# RPL24 Large ribosomal subunit protein eL24, Gallus gallus

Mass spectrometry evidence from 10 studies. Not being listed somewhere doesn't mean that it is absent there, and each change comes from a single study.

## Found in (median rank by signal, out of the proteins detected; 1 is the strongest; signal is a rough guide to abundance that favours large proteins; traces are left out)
- chondrogenic micromass culture — no. 130 of 5900 (1 study)
- midbrain — no. 180 of 5800 (1 study)
- bursa of Fabricius (Gallus gallus with Reticuloendotheliosis virus) — no. 280 of 5600 (1 study)
- skeletal muscle — no. 150 of 1000 (1 study)
- embryonic fibroblasts — no. 230 of 2300 (1 study)
- liver — no. 320 of 3300 (2 studies, 190 to 440)
- DT40 cells — no. 520 of 5100 (2 studies, 190 to 840)
- brain — no. 990 of 6300 (1 study)

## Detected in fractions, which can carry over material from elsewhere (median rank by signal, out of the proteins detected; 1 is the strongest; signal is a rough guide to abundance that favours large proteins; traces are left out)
- DT40 cells, chromatin — no. 710 of 4200 (1 study)

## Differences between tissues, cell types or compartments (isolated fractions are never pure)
- Gallus gallus embryo cells | migrasomes (collagen) vs cell body | 3.2-fold higher (n=3)